## 5572735 – small monomeric GTPase, Aedes aegypti

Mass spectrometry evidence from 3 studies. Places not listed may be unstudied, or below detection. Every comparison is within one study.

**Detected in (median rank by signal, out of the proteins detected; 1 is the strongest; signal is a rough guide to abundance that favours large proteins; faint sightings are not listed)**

- midgut [rank 480 of 2900 (1 study)]
- Aag-2 cells (Aedes aegypti with Chikungunya virus) [rank 380 of 1300 (1 study)]
- Aag-2 cells [rank 470 of 1400 (1 study)]
- testis (Aedes aegypti with Wolbachia pipientis) [rank 1100 of 2400 (1 study)]